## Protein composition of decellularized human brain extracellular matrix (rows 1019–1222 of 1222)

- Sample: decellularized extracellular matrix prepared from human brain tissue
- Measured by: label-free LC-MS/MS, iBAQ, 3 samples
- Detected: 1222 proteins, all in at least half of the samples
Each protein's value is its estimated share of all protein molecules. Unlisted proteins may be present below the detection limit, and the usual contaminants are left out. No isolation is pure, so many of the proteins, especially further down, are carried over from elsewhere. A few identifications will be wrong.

Non-selective voltage-gated ion channel VDAC2 (VDAC2): 17 ppm, annotated in: mitochondrion and membrane; Serine/threonine-protein kinase TBK1 (TBK1): 17 ppm, annotated in: cytoplasm; Large proline-rich protein BAG6 (BAG6): 17 ppm, annotated in: cytoplasm and cytosol; Neutral alpha-glucosidase AB (GANAB): 17 ppm, annotated in: endoplasmic reticulum and Golgi; Calcineurin B homologous protein 1 (CHP1): 17 ppm, annotated in: nucleus and cytoplasm; Tenascin-X (TNXB): 17 ppm, annotated in: secreted and extracellular space; Endoplasmic reticulum junction formation protein lunapark (LNPK): 17 ppm, annotated in: endoplasmic reticulum; Protein bassoon (BSN): 17 ppm, annotated in: cytoplasm and presynaptic active zone; D-glutamate cyclase, mitochondrial (DGLUCY): 17 ppm, annotated in: mitochondrion; ProSAAS (PCSK1N): 17 ppm, annotated in: secreted and Golgi; GTPase IMAP family member 1 (GIMAP1): 17 ppm, annotated in: endoplasmic reticulum and Golgi; Copine-5 (CPNE5): 17 ppm, annotated in: perikaryon and cell projection; Myosin-14 (MYH14): 16 ppm; Disco-interacting protein 2 homolog B (DIP2B): 16 ppm, annotated in: cell projection and dendrite; Vigilin (HDLBP): 16 ppm, annotated in: cytoplasm and nucleus; ATP-dependent translocase ABCB1 (ABCB1): 16 ppm, annotated in: cell membrane and apical cell membrane.
Alanine--tRNA ligase, cytoplasmic (AARS1): 16 ppm, annotated in: cytoplasm and nucleus; ATP-citrate synthase (ACLY): 16 ppm, annotated in: cytoplasm and cytosol; cAMP-dependent protein kinase type II-beta regulatory subunit (PRKAR2B): 16 ppm, annotated in: cytoplasm and cell membrane; Malonate--CoA ligase ACSF3, mitochondrial (ACSF3): 16 ppm, annotated in: mitochondrion; Hypoxia up-regulated protein 1 (HYOU1): 16 ppm, annotated in: endoplasmic reticulum; 26S proteasome non-ATPase regulatory subunit 12 (PSMD12): 16 ppm; Aflatoxin B1 aldehyde reductase member 2 (AKR7A2): 16 ppm, annotated in: mitochondrion and Golgi; TBC1 domain family member 17 (TBC1D17): 16 ppm, seen in 2 of 3, annotated in: cytoplasmic vesicle and autophagosome; Dolichyl-diphosphooligosaccharide--protein glycosyltransferase 48 kDa subunit (DDOST): 16 ppm, annotated in: endoplasmic reticulum; Histone H1.10 (H1-10): 16 ppm, seen in 2 of 3, annotated in: nucleus and chromosome; Synaptic vesicle glycoprotein 2B (SV2B/SV2C): 16 ppm, annotated in: cytoplasmic vesicle and secretory vesicle; 26S proteasome regulatory subunit 10B (PSMC6): 15 ppm, annotated in: cytoplasm and nucleus; 26S proteasome non-ATPase regulatory subunit 6 (PSMD6): 15 ppm; ADP-ribose glycohydrolase MACROD1 (MACROD1): 15 ppm, annotated in: nucleus; Neuroplastin (NPTN): 15 ppm, annotated in: cell membrane and postsynaptic density; Connector enhancer of kinase suppressor of ras 2 (CNKSR2): 15 ppm, annotated in: cytoplasm and membrane.
Rabankyrin-5 (ANKFY1): 15 ppm, annotated in: cytoplasm and endosome membrane; Phospholysine phosphohistidine inorganic pyrophosphate phosphatase (LHPP): 15 ppm, annotated in: cytoplasm and nucleus; Versican core protein (VCAN): 15 ppm, annotated in: secreted and extracellular space; Tropomodulin-1 (TMOD1): 15 ppm, annotated in: cytoplasm and cytoskeleton; PEX5-related protein (PEX5L): 15 ppm, annotated in: cytoplasm and membrane; Protein C10 (C12orf57): 15 ppm, seen in 2 of 3, annotated in: cytoplasm; 26S proteasome regulatory subunit 4 (PSMC1): 15 ppm, annotated in: cytoplasm and nucleus; Lysosome membrane protein 2 (SCARB2): 15 ppm, annotated in: lysosome; Pre-mRNA-processing-splicing factor 8 (PRPF8): 15 ppm, annotated in: nucleus; Nuclear mitotic apparatus protein 1 (NUMA1): 15 ppm, annotated in: nucleus and nucleoplasm; Tubulin beta-6 chain (TUBB6): 14 ppm, seen in 2 of 3, annotated in: cytoplasm and cytoskeleton; Ras-related protein Rab-21 (RAB21): 14 ppm, annotated in: endoplasmic reticulum and Golgi; Lethal(2) giant larvae protein homolog 1 (LLGL1): 14 ppm, annotated in: early endosome membrane and Golgi; Extended synaptotagmin-2 (ESYT2): 14 ppm, annotated in: cell membrane and endoplasmic reticulum; CAP-Gly domain-containing linker protein 2 (CLIP2): 14 ppm, annotated in: cytoplasm and cytoskeleton; Caskin-1 (CASKIN1): 14 ppm, annotated in: cytoplasm.
Integrin alpha-7 (ITGA7): 14 ppm, annotated in: membrane; Integrin alpha-1 (ITGA1): 14 ppm, annotated in: membrane; Acetyl-CoA acetyltransferase, cytosolic (ACAT2): 14 ppm, annotated in: cytoplasm and cytosol; Argininosuccinate synthase (ASS1): 14 ppm, seen in 2 of 3, annotated in: cytoplasm and cytosol; Amyloid beta precursor protein binding family B member 1 (APBB1): 14 ppm, annotated in: cell membrane and cytoplasm; Calcium-dependent secretion activator 1 (CADPS): 14 ppm, annotated in: synapse and cytoplasmic vesicle; Microtubule-associated serine/threonine-protein kinase 3 (MAST3): 14 ppm, annotated in: cytoplasm; Ras-specific guanine nucleotide-releasing factor 2 (RASGRF2): 14 ppm, annotated in: cytoplasm and cell membrane; Transaldolase (TALDO1): 13 ppm, annotated in: nucleus and cytoplasm; Methanethiol oxidase (SELENBP1): 13 ppm, annotated in: nucleus and cytoplasm; Synaptopodin (SYNPO): 13 ppm, annotated in: cytoplasm and cytoskeleton; Rap guanine nucleotide exchange factor 2 (RAPGEF2): 13 ppm, annotated in: cytoplasm and perinuclear region; Ras-related protein Rap-2a (RAP2A): 13 ppm, annotated in: midbody and cell projection; Triple functional domain protein (TRIO): 13 ppm, annotated in: cytoplasm and cell projection; Ubiquinone biosynthesis protein COQ9, mitochondrial (COQ9): 13 ppm, seen in 2 of 3, annotated in: mitochondrion; Ras GTPase-activating-like protein IQGAP1 (IQGAP1): 13 ppm, annotated in: cell membrane and nucleus.
Eukaryotic initiation factor 4A-II (EIF4A2): 13 ppm; Twinfilin-2 (TWF2): 13 ppm, annotated in: cytoplasm and cytoskeleton; Coatomer subunit beta (COPB1): 13 ppm, annotated in: cytoplasm and Golgi; BOS complex subunit NCLN (NCLN): 13 ppm, annotated in: endoplasmic reticulum; Ephexin-1 (NGEF): 12 ppm, annotated in: cytoplasm and membrane; Membrane-bound acylglycerophosphatidylinositol O-acyltransferase MBOAT7 (MBOAT7): 12 ppm, annotated in: endoplasmic reticulum; Mitochondrial Rho GTPase 1 (RHOT1): 12 ppm, annotated in: mitochondrion; Puromycin-sensitive aminopeptidase (NPEPPS): 12 ppm, annotated in: cytoplasm and cytosol; EH domain-containing protein 2 (EHD2): 12 ppm, annotated in: cell membrane and membrane; Plexin-A4 (PLXNA4): 12 ppm, annotated in: cell membrane; Potassium voltage-gated channel subfamily A member 2 (KCNA2): 12 ppm, seen in 2 of 3, annotated in: cell membrane and membrane; Branched-chain alpha-ketoacid dehydrogenase kinase (BCKDK): 12 ppm, annotated in: mitochondrion; Endophilin-A3 (SH3GL3): 12 ppm, seen in 2 of 3, annotated in: cytoplasm and early endosome membrane; Heme oxygenase 2 (HMOX2): 12 ppm, annotated in: microsome membrane and endoplasmic reticulum; Proline-rich transmembrane protein 2 (PRRT2): 12 ppm, seen in 2 of 3, annotated in: cell membrane and presynaptic cell membrane; Phospholipid phosphatase 3 (PLPP3): 12 ppm, annotated in: cell membrane and basolateral cell membrane.
Contactin-associated protein-like 2 (CNTNAP2): 11 ppm, annotated in: membrane and cell projection; Rho GTPase-activating protein 35 (ARHGAP35): 11 ppm, annotated in: cytoplasm and cytoskeleton; DnaJ homolog subfamily A member 3, mitochondrial (DNAJA3): 11 ppm, annotated in: mitochondrion and cytoplasm; Alpha/beta hydrolase domain-containing protein 17B (ABHD17B): 11 ppm, seen in 2 of 3, annotated in: cell membrane and recycling endosome membrane; Solute carrier family 12 member 2 (SLC12A2): 11 ppm, annotated in: basolateral cell membrane; Actin-binding LIM protein 2 (ABLIM2): 11 ppm, seen in 2 of 3, annotated in: cytoplasm; SH3-containing GRB2-like protein 3-interacting protein 1 (SGIP1): 11 ppm, annotated in: membrane and clathrin-coated pit; Heterogeneous nuclear ribonucleoprotein M (HNRNPM): 10 ppm, annotated in: nucleus and nucleolus; Cold shock domain-containing protein E1 (CSDE1): 10 ppm, annotated in: cytoplasm and stress granule; Vacuolar protein sorting-associated protein 33B (VPS33B): 10 ppm, annotated in: late endosome membrane and lysosome; Spectrin beta chain, non-erythrocytic 4 (SPTBN4): 10 ppm, annotated in: cytoplasm and cytoskeleton; Isoleucine--tRNA ligase, mitochondrial (IARS2): 9.9 ppm, annotated in: mitochondrion; Tight junction protein 1 (TJP1): 9.9 ppm, annotated in: cell membrane and cell junction; Cysteine desulfurase (NFS1): 9.8 ppm, annotated in: mitochondrion and cytoplasm; Tricarboxylate transport protein, mitochondrial (SLC25A1): 9.8 ppm, annotated in: mitochondrion; Putative hydrolase DDAH2 (DDAH2): 9.7 ppm, annotated in: cytoplasm and mitochondrion.
Copine-3 (CPNE3): 9.2 ppm, annotated in: nucleus and cytoplasm; Calcium-binding protein 39-like (CAB39L): 9.2 ppm; Protein piccolo (PCLO): 9.1 ppm, annotated in: presynaptic active zone; Calcium-binding protein 39 (CAB39): 9.1 ppm, annotated in: cytoplasm; 26S proteasome non-ATPase regulatory subunit 11 (PSMD11): 9 ppm, annotated in: nucleus and cytoplasm; Aspartate--tRNA ligase, cytoplasmic (DARS1): 9 ppm, annotated in: cytoplasm and cytosol; DNA-dependent protein kinase catalytic subunit (PRKDC): 9 ppm, annotated in: nucleus and nucleolus; Huntingtin-interacting protein 1 (HIP1): 8.9 ppm, annotated in: cytoplasm and nucleus; CLIP-associating protein 2 (CLASP2): 8.8 ppm, annotated in: cytoplasm and cytoskeleton; Myotubularin-related protein 5 (SBF1): 8.8 ppm, annotated in: cytoplasm and perinuclear region; Prolyl endopeptidase (PREP): 8.6 ppm, annotated in: cytoplasm; Annexin A4 (ANXA4): 8.6 ppm, annotated in: zymogen granule membrane; Kinesin-like protein KIF3A (KIF3A/KIF4A/KIF4B/…): 8.6 ppm, annotated in: cytoplasm and cytoskeleton; Radixin (RDX): 8.5 ppm, annotated in: cell membrane and cytoplasm; Inositol 1,4,5-trisphosphate-gated calcium channel ITPR1 (ITPR1): 8.5 ppm, annotated in: endoplasmic reticulum and cytoplasmic vesicle; Laminin subunit alpha-3 (LAMA3): 8.4 ppm, annotated in: secreted and extracellular space.
Non-selective voltage-gated ion channel VDAC3 (VDAC3): 8.4 ppm, annotated in: mitochondrion and membrane; Tyrosine-protein phosphatase non-receptor type 11 (PTPN11): 8.4 ppm, annotated in: cytoplasm and nucleus; Spectrin beta chain, erythrocytic (SPTB): 8.3 ppm, annotated in: cytoplasm and cytoskeleton; Dystrophin (DMD): 8.2 ppm, annotated in: cell membrane and sarcolemma; 5'-AMP-activated protein kinase catalytic subunit alpha-1 (PRKAA1/PRKAA2): 8.2 ppm, annotated in: cytoplasm and nucleus; Protein FAM98A (FAM98A): 8.1 ppm, seen in 2 of 3; Ras-related protein Rab-5B (RAB5B): 8 ppm, seen in 2 of 3, annotated in: cell membrane and early endosome membrane; Ethylmalonyl-CoA decarboxylase (ECHDC1): 7.8 ppm, seen in 2 of 3, annotated in: cytoplasm and cytosol; AP-3 complex subunit beta-2 (AP3B2): 7.7 ppm, annotated in: cytoplasmic vesicle and clathrin-coated vesicle membrane; Volume-regulated anion channel subunit LRRC8A (LRRC8A): 7.7 ppm, annotated in: cell membrane and lysosome; Deubiquitinating protein VCPIP1 (VCPIP1): 7.7 ppm, annotated in: nucleus and cytoplasm; Leucine-rich repeat and immunoglobulin-like domain-containing nogo receptor-interacting protein 1 (LINGO1): 7.7 ppm, seen in 2 of 3, annotated in: cell membrane; Sodium channel protein type 2 subunit alpha (SCN2A): 7.7 ppm, annotated in: cell membrane; T-complex protein 1 subunit theta (CCT8): 7.6 ppm, annotated in: cytoplasm and cytoskeleton; Anillin (ANLN): 7.6 ppm, annotated in: nucleus and cytoplasm; Trifunctional purine biosynthetic protein adenosine-3 (GART): 7.6 ppm.
Alpha-2-macroglobulin (A2M): 7.6 ppm, annotated in: secreted; S-adenosylmethionine synthase isoform type-2 (MAT2A): 7.6 ppm; Liprin-alpha-2 (PPFIA2): 7.4 ppm, annotated in: cytoplasm and cell surface; Talin-2 (TLN2): 7.4 ppm, annotated in: cytoplasm and cell junction; Ras-related protein Rab-2B (RAB2B): 7.3 ppm, seen in 2 of 3, annotated in: cell membrane and endoplasmic reticulum; Probable phospholipid-transporting ATPase IIA (ATP9A): 7.2 ppm, annotated in: early endosome membrane and recycling endosome membrane; Importin subunit alpha-6 (KPNA5/KPNA6/KPNA1): 7.2 ppm, seen in 2 of 3, annotated in: cytoplasm; ABC-type organic anion transporter ABCA8 (ABCA8): 7.2 ppm, annotated in: cell membrane and basolateral cell membrane; Neuroblast differentiation-associated protein AHNAK (AHNAK): 7.1 ppm, annotated in: nucleus; Protocadherin-1 (PCDH1): 6.9 ppm, annotated in: cell junction and cell membrane; Kinesin light chain 4 (KLC4): 6.8 ppm, seen in 2 of 3, annotated in: cytoplasm and cytoskeleton; Methylcrotonoyl-CoA carboxylase beta chain, mitochondrial (MCCC2): 6.7 ppm, seen in 2 of 3, annotated in: mitochondrion; Citron Rho-interacting kinase (CIT): 6.6 ppm, annotated in: cytoplasm; 26S proteasome non-ATPase regulatory subunit 3 (PSMD3): 6.5 ppm; Vacuolar protein sorting-associated protein 51 homolog (VPS51): 6.5 ppm, annotated in: Golgi and recycling endosome; Utrophin (UTRN): 6.5 ppm, annotated in: postsynaptic cell membrane and cytoplasm.
Vacuolar protein sorting-associated protein 4A (VPS4A): 6.4 ppm, annotated in: late endosome membrane and midbody; Alpha-soluble NSF attachment protein (NAPA): 6.3 ppm, seen in 2 of 3, annotated in: cell membrane; Carboxypeptidase E (CPE): 6.3 ppm, seen in 2 of 3, annotated in: cytoplasmic vesicle and secretory vesicle; Patatin-like phospholipase domain-containing protein 6 (PNPLA6): 6.3 ppm, annotated in: endoplasmic reticulum; Na(+)/H(+) exchange regulatory cofactor NHE-RF1 (NHERF1): 6.3 ppm, annotated in: cytoplasm and apical cell membrane; Microtubule-actin cross-linking factor 1, isoforms 1/2/3/4/5 (MACF1): 6.3 ppm, annotated in: cytoplasm and cytoskeleton; Propionyl-CoA carboxylase alpha chain, mitochondrial (PCCA): 6.2 ppm, annotated in: mitochondrion; Actin nucleation-promoting factor WASL (WASL): 6.1 ppm, seen in 2 of 3, annotated in: cytoplasm and cytoskeleton; Rho-associated protein kinase 2 (ROCK2): 6.1 ppm, annotated in: cytoplasm and cell membrane; 3-ketoacyl-CoA thiolase, mitochondrial (ACAA2): 6 ppm, seen in 2 of 3, annotated in: mitochondrion; Protein disulfide-isomerase (P4HB): 5.9 ppm, seen in 2 of 3, annotated in: endoplasmic reticulum and melanosome; DmX-like protein 2 (DMXL2): 5.7 ppm, annotated in: cytoplasmic vesicle and secretory vesicle; Ras-specific guanine nucleotide-releasing factor 1 (RASGRF1): 5.5 ppm; Glycogen phosphorylase, muscle form (PYGM): 5.4 ppm; Ferrochelatase, mitochondrial (FECH): 5.3 ppm, annotated in: mitochondrion; Deoxynucleoside triphosphate triphosphohydrolase SAMHD1 (SAMHD1): 5.2 ppm, annotated in: nucleus and chromosome.
Serotransferrin (TF): 4.9 ppm, annotated in: secreted; Prolow-density lipoprotein receptor-related protein 1 (LRP1): 4.9 ppm, annotated in: cell membrane and membrane; Importin-5 (IPO5): 4.8 ppm, annotated in: cytoplasm and nucleus; TRAF2 and NCK-interacting protein kinase (TNIK): 4.8 ppm, annotated in: nucleus and cytoplasm; DDRGK domain-containing protein 1 (DDRGK1): 4.8 ppm, seen in 2 of 3, annotated in: endoplasmic reticulum; Endonuclease domain-containing 1 protein (ENDOD1): 4.7 ppm, annotated in: secreted; Integrin alpha-V (ITGAV): 4.7 ppm, annotated in: cell membrane and cell junction; Hypoxanthine-guanine phosphoribosyltransferase (HPRT1): 4.5 ppm, seen in 2 of 3, annotated in: cytoplasm; Phosphofurin acidic cluster sorting protein 1 (PACS1): 4.4 ppm, annotated in: Golgi; PX domain-containing protein kinase-like protein (PXK): 4.4 ppm, seen in 2 of 3, annotated in: cytoplasm and cell membrane; Glycine--tRNA ligase (GARS1): 4.2 ppm, annotated in: cytoplasm and cell projection; Plexin-A1 (PLXNA1): 4.1 ppm, annotated in: cell membrane; Guanine deaminase (GDA): 4.1 ppm, seen in 2 of 3; Metabotropic glutamate receptor 2 (GRM2): 3.9 ppm, annotated in: cell membrane and synapse; Serine--tRNA ligase, mitochondrial (SARS2): 3.9 ppm, seen in 2 of 3, annotated in: mitochondrion; ER membrane protein complex subunit 1 (EMC1): 3.8 ppm, annotated in: endoplasmic reticulum.
4'-phosphopantetheine phosphatase (PANK4): 3.8 ppm, seen in 2 of 3, annotated in: cytoplasm; DNA topoisomerase 2-beta (TOP2B): 3.8 ppm, annotated in: nucleus and nucleolus; Plakophilin-4 (PKP4): 3.8 ppm, annotated in: cell junction and desmosome; Bifunctional phosphoribosylaminoimidazole carboxylase/phosphoribosylaminoimidazole succinocarboxamide synthetase (PAICS): 3.8 ppm, seen in 2 of 3; Src substrate cortactin (CTTN): 3.7 ppm, seen in 2 of 3, annotated in: cytoplasm and cytoskeleton; Apoptosis-inducing factor 1, mitochondrial (AIFM1): 3.6 ppm, annotated in: mitochondrion and cytoplasm; Synemin (SYNM): 3.5 ppm, annotated in: cytoplasm and cytoskeleton; Inactive hydroxysteroid dehydrogenase-like protein 1 (HSDL1): 3.5 ppm, seen in 2 of 3, annotated in: mitochondrion; Spectrin alpha chain, erythrocytic 1 (SPTA1): 3.5 ppm, annotated in: cytoplasm and cytoskeleton; Receptor-type tyrosine-protein phosphatase delta (PTPRD/PTPRS): 3.3 ppm, annotated in: membrane; Aspartoacylase (ASPA): 3.2 ppm, seen in 2 of 3, annotated in: cytoplasm and nucleus; A-kinase anchor protein 12 (AKAP12): 3.1 ppm, annotated in: cytoplasm and cell cortex; Golgi apparatus protein 1 (GLG1): 3 ppm, seen in 2 of 3, annotated in: Golgi and cytoplasm; Diacylglycerol kinase zeta (DGKZ/DGKI): 2.9 ppm, seen in 2 of 3, annotated in: nucleus and cytoplasm; Phosphatidylinositol 4-kinase alpha (PI4KA): 2.9 ppm, annotated in: cytoplasm and cell membrane; Ubiquitin carboxyl-terminal hydrolase CYLD (CYLD): 2.6 ppm, annotated in: cytoplasm and perinuclear region.
Prenylcysteine oxidase 1 (PCYOX1): 2.5 ppm, seen in 2 of 3, annotated in: lysosome; Secretogranin-2 (SCG2): 2.5 ppm, seen in 2 of 3, annotated in: secreted; Glutamate receptor ionotropic, NMDA 1 (GRIN1): 2.3 ppm, annotated in: cell membrane and postsynaptic cell membrane; Ryanodine receptor 2 (RYR2): 2.3 ppm, annotated in: sarcoplasmic reticulum membrane; Immunoglobulin superfamily member 21 (IGSF21): 2.2 ppm, seen in 2 of 3, annotated in: postsynaptic cell membrane; Disks large homolog 1 (DLG1): 2.1 ppm, seen in 2 of 3, annotated in: cell membrane and basolateral cell membrane; Kalirin (KALRN): 2.1 ppm, seen in 2 of 3, annotated in: cytoplasm and cytoskeleton; Vacuolar protein sorting-associated protein 45 (VPS45): 1.9 ppm, seen in 2 of 3, annotated in: Golgi and endosome membrane; Oxysterol-binding protein-related protein 8 (OSBPL8): 1.5 ppm, annotated in: endoplasmic reticulum and nucleus; Phosphoglucomutase-1 (PGM1): 1.2 ppm, seen in 2 of 3, annotated in: cytoplasm; IQ motif and SEC7 domain-containing protein 2 (IQSEC2): 0.65 ppm, seen in 2 of 3, annotated in: cytoplasm; SH3 and multiple ankyrin repeat domains protein 3 (SHANK3): 0.61 ppm, seen in 2 of 3, annotated in: cytoplasm and postsynaptic density.